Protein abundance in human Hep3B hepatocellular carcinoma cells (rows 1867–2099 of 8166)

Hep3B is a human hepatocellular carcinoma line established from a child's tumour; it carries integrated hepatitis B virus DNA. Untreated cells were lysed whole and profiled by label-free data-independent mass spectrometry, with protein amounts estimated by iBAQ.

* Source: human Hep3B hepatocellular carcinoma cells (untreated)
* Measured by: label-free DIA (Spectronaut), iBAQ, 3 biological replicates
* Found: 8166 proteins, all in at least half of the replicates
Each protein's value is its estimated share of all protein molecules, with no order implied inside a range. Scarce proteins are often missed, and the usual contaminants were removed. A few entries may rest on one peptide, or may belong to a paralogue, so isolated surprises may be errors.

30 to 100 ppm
{"gene name": "AAMP", "protein": "Angio-associated migratory cell protein"}
{"gene name": "AASDHPPT", "protein": "L-aminoadipate-semialdehyde dehydrogenase-phosphopantetheinyl transferase"}
{"gene name": "ACAD9", "protein": "Complex I assembly factor ACAD9, mitochondrial"}
{"gene name": "ACADSB", "protein": "Short/branched chain specific acyl-CoA dehydrogenase, mitochondrial"}
{"gene name": "ACOT9", "protein": "Acyl-coenzyme A thioesterase 9, mitochondrial"}
{"gene name": "AFDN", "protein": "Afadin"}
{"gene name": "AFG3L2", "protein": "Mitochondrial inner membrane m-AAA protease component AFG3L2"}
{"gene name": "AGK", "protein": "Acylglycerol kinase, mitochondrial"}
{"gene name": "AK6", "protein": "Adenylate kinase isoenzyme 6"}
{"gene name": "ANLN", "protein": "Anillin"}
{"gene name": "AP3M1", "protein": "AP-3 complex subunit mu-1"}
{"gene name": "ARFIP1", "protein": "Arfaptin-1"}
{"gene name": "ARPC1A", "protein": "Actin-related protein 2/3 complex subunit 1A"}
{"gene name": "ASPSCR1", "protein": "Tether containing UBX domain for GLUT4"}
{"gene name": "ATP1B3", "protein": "Sodium/potassium-transporting ATPase subunit beta-3"}
{"gene name": "ATP2B1", "protein": "Plasma membrane calcium-transporting ATPase 1"}
{"gene name": "ATP5PF", "protein": "ATP synthase peripheral stalk subunit F6, mitochondrial"}
{"gene name": "ATP6V0D1", "protein": "V-type proton ATPase subunit d 1"}
{"gene name": "ATP6V1B2", "protein": "V-type proton ATPase subunit B, brain isoform"}
{"gene name": "ATXN7L3B", "protein": "Ataxin-7-like protein 3B"}
{"gene name": "BAG3", "protein": "BAG family molecular chaperone regulator 3"}
{"gene name": "BCAT1", "protein": "Branched-chain-amino-acid aminotransferase, cytosolic"}
{"gene name": "BCAT2", "protein": "Branched-chain-amino-acid aminotransferase, mitochondrial"}
{"gene name": "BID", "protein": "BH3-interacting domain death agonist"}
{"gene name": "BPHL", "protein": "Serine hydrolase BPHL"}
{"gene name": "BRIX1", "protein": "Ribosome biogenesis protein BRX1 homolog"}
{"gene name": "C1D", "protein": "Nuclear nucleic acid-binding protein C1D"}
{"gene name": "C2orf72", "protein": "Uncharacterized protein C2orf72"}
{"gene name": "CAB39", "protein": "Calcium-binding protein 39"}
{"gene name": "CCDC12", "protein": "Coiled-coil domain-containing protein 12"}
{"gene name": "CCDC6", "protein": "Coiled-coil domain-containing protein 6"}
{"gene name": "CCDC86", "protein": "Coiled-coil domain-containing protein 86"}
{"gene name": "CEPT1", "protein": "Choline/ethanolaminephosphotransferase 1"}
{"gene name": "CGN", "protein": "Cingulin"}
{"gene name": "CHST13", "protein": "Carbohydrate sulfotransferase 13"}
{"gene name": "CKM", "protein": "Creatine kinase M-type"}
{"gene name": "CLDN1", "protein": "Claudin-1"}
{"gene name": "CLUH", "protein": "Clustered mitochondria protein homolog"}
{"gene name": "CNOT3", "protein": "CCR4-NOT transcription complex subunit 3"}
{"gene name": "COPS3", "protein": "COP9 signalosome complex subunit 3"}
{"gene name": "COX6B1", "protein": "Cytochrome c oxidase subunit 6B1"}
{"gene name": "CPNE3", "protein": "Copine-3"}
{"gene name": "CSNK2A2", "protein": "Casein kinase II subunit alpha'"}
{"gene name": "CSTF1", "protein": "Cleavage stimulation factor subunit 1"}
{"gene name": "CTPS2", "protein": "CTP synthase 2"}
{"gene name": "CYB5B", "protein": "Cytochrome b5 type B"}
{"gene name": "DDX56", "protein": "Probable ATP-dependent RNA helicase DDX56"}
{"gene name": "DHRS7", "protein": "Dehydrogenase/reductase SDR family member 7"}
{"gene name": "DNAJA2", "protein": "DnaJ homolog subfamily A member 2"}
{"gene name": "DNAJA3", "protein": "DnaJ homolog subfamily A member 3, mitochondrial"}
{"gene name": "DNAJC10", "protein": "DnaJ homolog subfamily C member 10"}
{"gene name": "DOCK9", "protein": "Dedicator of cytokinesis protein 9"}
{"gene name": "EDC4", "protein": "Enhancer of mRNA-decapping protein 4"}
{"gene name": "EGLN1", "protein": "Egl nine homolog 1"}
{"gene name": "EPS8", "protein": "Epidermal growth factor receptor kinase substrate 8"}
{"gene name": "ERG28", "protein": "Ergosterol biosynthetic protein 28 homolog"}
{"gene name": "EXOC7", "protein": "Exocyst complex component 7"}
{"gene name": "FAHD1", "protein": "Oxaloacetate tautomerase FAHD1, mitochondrial"}
{"gene name": "FAM114A1", "protein": "Protein NOXP20"}
{"gene name": "FAM136A", "protein": "Protein FAM136A"}
{"gene name": "FDXR", "protein": "NADPH:adrenodoxin oxidoreductase, mitochondrial"}
{"gene name": "FKBP5", "protein": "Peptidyl-prolyl cis-trans isomerase FKBP5"}
{"gene name": "FXR2", "protein": "RNA-binding protein FXR2"}
{"gene name": "GADD45GIP1", "protein": "Large ribosomal subunit protein mL64"}
{"gene name": "GALM", "protein": "Galactose mutarotase"}
{"gene name": "GALNT1", "protein": "Polypeptide N-acetylgalactosaminyltransferase 1"}
{"gene name": "GATAD2B", "protein": "Transcriptional repressor p66-beta"}
{"gene name": "GCLM", "protein": "Glutamate--cysteine ligase regulatory subunit"}
{"gene name": "GCSH", "protein": "Glycine cleavage system H protein, mitochondrial"}
{"gene name": "GFPT2", "protein": "Glutamine--fructose-6-phosphate aminotransferase [isomerizing] 2"}
{"gene name": "GMPPA", "protein": "Mannose-1-phosphate guanylyltransferase regulatory subunit alpha"}
{"gene name": "GNS", "protein": "N-acetylglucosamine-6-sulfatase"}
{"gene name": "GOLPH3", "protein": "Golgi phosphoprotein 3"}
{"gene name": "GOLT1B", "protein": "Vesicle transport protein GOT1B"}
{"gene name": "GSDMD", "protein": "Gasdermin-D"}
{"gene name": "H1-10", "protein": "Histone H1.10"}
{"gene name": "HARS2", "protein": "Histidine--tRNA ligase, mitochondrial"}
{"gene name": "HDDC2", "protein": "5'-deoxynucleotidase HDDC2"}
{"gene name": "HEXA", "protein": "Beta-hexosaminidase subunit alpha"}
{"gene name": "HEXB", "protein": "Beta-hexosaminidase subunit beta"}
{"gene name": "HGD", "protein": "Homogentisate 1,2-dioxygenase"}
{"gene name": "HMGCS2", "protein": "Hydroxymethylglutaryl-CoA synthase, mitochondrial"}
{"gene name": "HPCAL1", "protein": "Hippocalcin-like protein 1"}
{"gene name": "IGBP1", "protein": "Immunoglobulin-binding protein 1"}
{"gene name": "ILKAP", "protein": "Integrin-linked kinase-associated serine/threonine phosphatase 2C"}
{"gene name": "KRR1", "protein": "KRR1 small subunit processome component homolog"}
{"gene name": "KTN1", "protein": "Kinectin"}
{"gene name": "LAMC1", "protein": "Laminin subunit gamma-1"}
{"gene name": "LANCL1", "protein": "Glutathione S-transferase LANCL1"}
{"gene name": "LARP1", "protein": "La-related protein 1"}
{"gene name": "LCP1", "protein": "Plastin-2"}
{"gene name": "LIN7C", "protein": "Protein lin-7 homolog C"}
{"gene name": "LRRC40", "protein": "Leucine-rich repeat-containing protein 40"}
{"gene name": "LSM12", "protein": "Protein LSM12"}
{"gene name": "LUC7L3", "protein": "Luc7-like protein 3"}
{"gene name": "LYAR", "protein": "Cell growth-regulating nucleolar protein"}
{"gene name": "MAT1A", "protein": "S-adenosylmethionine synthase isoform type-1"}
{"gene name": "MAVS", "protein": "Mitochondrial antiviral-signaling protein"}
{"gene name": "MBD1", "protein": "Methyl-CpG-binding domain protein 1"}
{"gene name": "MGST3", "protein": "Glutathione S-transferase 3, mitochondrial"}
{"gene name": "MPHOSPH6", "protein": "M-phase phosphoprotein 6"}
{"gene name": "MPZL1", "protein": "Myelin protein zero-like protein 1"}
{"gene name": "MRPL18", "protein": "Large ribosomal subunit protein uL18m"}
{"gene name": "MRPL22", "protein": "Large ribosomal subunit protein uL22m"}
{"gene name": "MRPL37", "protein": "Large ribosomal subunit protein mL37"}
{"gene name": "MRPL38", "protein": "Large ribosomal subunit protein mL38"}
{"gene name": "MRPL40", "protein": "Large ribosomal subunit protein mL40"}
{"gene name": "MRPL47", "protein": "Large ribosomal subunit protein uL29m"}
{"gene name": "MRPL49", "protein": "Large ribosomal subunit protein mL49"}
{"gene name": "MRPS21", "protein": "Small ribosomal subunit protein bS21m"}
{"gene name": "MRPS27", "protein": "Small ribosomal subunit protein mS27"}
{"gene name": "MSH6", "protein": "DNA mismatch repair protein Msh6"}
{"gene name": "MSI2", "protein": "RNA-binding protein Musashi homolog 2"}
{"gene name": "MYH14", "protein": "Myosin-14"}
{"gene name": "NAXD", "protein": "ATP-dependent (S)-NAD(P)H-hydrate dehydratase"}
{"gene name": "NDUFB9", "protein": "NADH dehydrogenase [ubiquinone] 1 beta subcomplex subunit 9"}
{"gene name": "NDUFV2", "protein": "NADH dehydrogenase [ubiquinone] flavoprotein 2, mitochondrial"}
{"gene name": "NELFA", "protein": "Negative elongation factor A"}
{"gene name": "NIF3L1", "protein": "NIF3-like protein 1"}
{"gene name": "NOP16", "protein": "Nucleolar protein 16"}
{"gene name": "NTS", "protein": "Neurotensin/neuromedin N"}
{"gene name": "NUCB1", "protein": "Nucleobindin-1"}
{"gene name": "NUDT16", "protein": "U8 snoRNA-decapping enzyme"}
{"gene name": "NUP133", "protein": "Nuclear pore complex protein Nup133"}
{"gene name": "NUP62", "protein": "Nuclear pore glycoprotein p62"}
{"gene name": "NUP98", "protein": "Nuclear pore complex protein Nup98-Nup96"}
{"gene name": "ORMDL2", "protein": "ORM1-like protein 2"}
{"gene name": "OVCA2", "protein": "Esterase OVCA2"}
{"gene name": "PACS1", "protein": "Phosphofurin acidic cluster sorting protein 1"}
{"gene name": "PAF1", "protein": "RNA polymerase II-associated factor 1 homolog"}
{"gene name": "PAPSS1", "protein": "Bifunctional 3'-phosphoadenosine 5'-phosphosulfate synthase 1"}
{"gene name": "PBXIP1", "protein": "Pre-B-cell leukemia transcription factor-interacting protein 1"}
{"gene name": "PDCD2L", "protein": "Programmed cell death protein 2-like"}
{"gene name": "PDE6D", "protein": "Retinal rod rhodopsin-sensitive cGMP 3',5'-cyclic phosphodiesterase subunit delta"}
{"gene name": "PDIA5", "protein": "Protein disulfide-isomerase A5"}
{"gene name": "PDS5A", "protein": "Sister chromatid cohesion protein PDS5 homolog A"}
{"gene name": "PEF1", "protein": "Peflin"}
{"gene name": "PELP1", "protein": "Proline-, glutamic acid- and leucine-rich protein 1"}
{"gene name": "PGM1", "protein": "Phosphoglucomutase-1"}
{"gene name": "PHLDA1", "protein": "Pleckstrin homology-like domain family A member 1"}
{"gene name": "POGLUT1", "protein": "Protein O-glucosyltransferase 1"}
{"gene name": "POLR2C", "protein": "DNA-directed RNA polymerase II subunit RPB3"}
{"gene name": "PPA2", "protein": "Inorganic pyrophosphatase 2, mitochondrial"}
{"gene name": "PPIL2", "protein": "RING-type E3 ubiquitin-protein ligase PPIL2"}
{"gene name": "PPP1R12A", "protein": "Protein phosphatase 1 regulatory subunit 12A"}
{"gene name": "PPP1R8", "protein": "Nuclear inhibitor of protein phosphatase 1"}
{"gene name": "PPP5C", "protein": "Serine/threonine-protein phosphatase 5"}
{"gene name": "PPP6R3", "protein": "Serine/threonine-protein phosphatase 6 regulatory subunit 3"}
{"gene name": "PRKAR1B", "protein": "cAMP-dependent protein kinase type I-beta regulatory subunit"}
{"gene name": "PRKAR2A", "protein": "cAMP-dependent protein kinase type II-alpha regulatory subunit"}
{"gene name": "PRRC1", "protein": "Protein PRRC1"}
{"gene name": "PSMG1", "protein": "Proteasome assembly chaperone 1"}
{"gene name": "PURB", "protein": "Transcriptional regulator protein Pur-beta"}
{"gene name": "RAB3GAP2", "protein": "Rab3 GTPase-activating protein non-catalytic subunit"}
{"gene name": "RAD50", "protein": "DNA repair protein RAD50"}
{"gene name": "RAP1A", "protein": "Ras-related protein Rap-1A"}
{"gene name": "RAP2C", "protein": "Ras-related protein Rap-2c"}
{"gene name": "RBBP7", "protein": "Histone-binding protein RBBP7"}
{"gene name": "RBM42", "protein": "RNA-binding protein 42"}
{"gene name": "RFC1", "protein": "Replication factor C subunit 1"}
{"gene name": "RFC3", "protein": "Replication factor C subunit 3"}
{"gene name": "RPRD1A", "protein": "Regulation of nuclear pre-mRNA domain-containing protein 1A"}
{"gene name": "RTN4IP1", "protein": "NAD(P)H oxidoreductase RTN4IP1, mitochondrial"}
{"gene name": "S100A14", "protein": "Protein S100-A14"}
{"gene name": "SCAMP2", "protein": "Secretory carrier-associated membrane protein 2"}
{"gene name": "SDC4", "protein": "Syndecan-4"}
{"gene name": "SDF2", "protein": "Stromal cell-derived factor 2"}
{"gene name": "SEC23IP", "protein": "SEC23-interacting protein"}
{"gene name": "SEC61A1", "protein": "Protein transport protein Sec61 subunit alpha isoform 1"}
{"gene name": "SEC61A2", "protein": "Protein transport protein Sec61 subunit alpha isoform 2"}
{"gene name": "SEC62", "protein": "Translocation protein SEC62"}
{"gene name": "SERPINB8", "protein": "Serpin B8"}
{"gene name": "SKIC8", "protein": "Superkiller complex protein 8"}
{"gene name": "SLC25A22", "protein": "Mitochondrial glutamate carrier 1"}
{"gene name": "SLC35A4", "protein": "SLC35A4 upstream open reading frame protein"}
{"gene name": "SLC35B2", "protein": "Adenosine 3'-phospho 5'-phosphosulfate transporter 1"}
{"gene name": "SLC7A5", "protein": "Large neutral amino acids transporter small subunit 1"}
{"gene name": "SLK", "protein": "STE20-like serine/threonine-protein kinase"}
{"gene name": "SLX9", "protein": "Ribosome biogenesis protein SLX9 homolog"}
{"gene name": "SMAP1", "protein": "Stromal membrane-associated protein 1"}
{"gene name": "SMARCC1", "protein": "SWI/SNF complex subunit SMARCC1"}
{"gene name": "SMN1", "protein": "Survival motor neuron protein"}
{"gene name": "SNAP29", "protein": "Synaptosomal-associated protein 29"}
{"gene name": "SNAPIN", "protein": "SNARE-associated protein Snapin"}
{"gene name": "SNTB1", "protein": "Beta-1-syntrophin"}
{"gene name": "SOX13", "protein": "Transcription factor SOX-13"}
{"gene name": "SRP54", "protein": "Signal recognition particle subunit SRP54"}
{"gene name": "STIM1", "protein": "Stromal interaction molecule 1"}
{"gene name": "SULT2A1", "protein": "Sulfotransferase 2A1"}
{"gene name": "SUPT6H", "protein": "Transcription elongation factor SPT6"}
{"gene name": "SYNGR2", "protein": "Synaptogyrin-2"}
{"gene name": "TACC3", "protein": "Transforming acidic coiled-coil-containing protein 3"}
{"gene name": "TBC1D15", "protein": "TBC1 domain family member 15"}
{"gene name": "TBCE", "protein": "Tubulin-specific chaperone E"}
{"gene name": "TESC", "protein": "Calcineurin B homologous protein 3"}
{"gene name": "TGFBI", "protein": "Transforming growth factor-beta-induced protein ig-h3"}
{"gene name": "THBS1", "protein": "Thrombospondin-1"}
{"gene name": "THEM6", "protein": "Protein THEM6"}
{"gene name": "THOC3", "protein": "THO complex subunit 3"}
{"gene name": "THUMPD1", "protein": "THUMP domain-containing protein 1"}
{"gene name": "THUMPD3", "protein": "tRNA (guanine(6)-N(2))-methyltransferase THUMP3"}
{"gene name": "TIMM10", "protein": "Mitochondrial import inner membrane translocase subunit Tim10"}
{"gene name": "TKFC", "protein": "Triokinase/FMN cyclase"}
{"gene name": "TMEM256", "protein": "Transmembrane protein 256"}
{"gene name": "TMT1B", "protein": "Thiol S-methyltransferase TMT1B"}
{"gene name": "TPMT", "protein": "Thiopurine S-methyltransferase"}
{"gene name": "TRA2A", "protein": "Transformer-2 protein homolog alpha"}
{"gene name": "TRIM25", "protein": "E3 ubiquitin/ISG15 ligase TRIM25"}
{"gene name": "TSSC4", "protein": "U5 small nuclear ribonucleoprotein TSSC4"}
{"gene name": "TUBB4A", "protein": "Tubulin beta-4A chain"}
{"gene name": "UBA5", "protein": "Ubiquitin-like modifier-activating enzyme 5"}
{"gene name": "UBAC2", "protein": "Ubiquitin-associated domain-containing protein 2"}
{"gene name": "UBE2A", "protein": "Ubiquitin-conjugating enzyme E2 A"}
{"gene name": "UBE2S", "protein": "Ubiquitin-conjugating enzyme E2 S"}
{"gene name": "UFL1", "protein": "E3 UFM1-protein ligase 1"}
{"gene name": "UNC45A", "protein": "Protein unc-45 homolog A"}
{"gene name": "UQCRB", "protein": "Cytochrome b-c1 complex subunit 7"}
{"gene name": "USP10", "protein": "Ubiquitin carboxyl-terminal hydrolase 10"}
{"gene name": "VAV2", "protein": "Guanine nucleotide exchange factor VAV2"}
{"gene name": "VKORC1L1", "protein": "Vitamin K epoxide reductase complex subunit 1-like protein 1"}
{"gene name": "WASHC3", "protein": "WASH complex subunit 3"}
{"gene name": "WASL", "protein": "Actin nucleation-promoting factor WASL"}
{"gene name": "WDR12", "protein": "Ribosome biogenesis protein WDR12"}
{"gene name": "WDR82", "protein": "WD repeat-containing protein 82"}
{"gene name": "XPNPEP1", "protein": "Xaa-Pro aminopeptidase 1"}
{"gene name": "YAP1", "protein": "Transcriptional coactivator YAP1"}
{"gene name": "YJU2", "protein": "Splicing factor YJU2"}
{"gene name": "YTHDF2", "protein": "YTH domain-containing family protein 2"}
{"gene name": "ZNF326", "protein": "DBIRD complex subunit ZNF326"}
{"gene name": "ZNF428", "protein": "Zinc finger protein 428"}
{"gene name": "ZNF444", "protein": "Zinc finger protein 444"}
{"gene name": "ZNF706", "protein": "Zinc finger protein 706"}
{"gene name": "ZRANB2", "protein": "Zinc finger Ran-binding domain-containing protein 2"}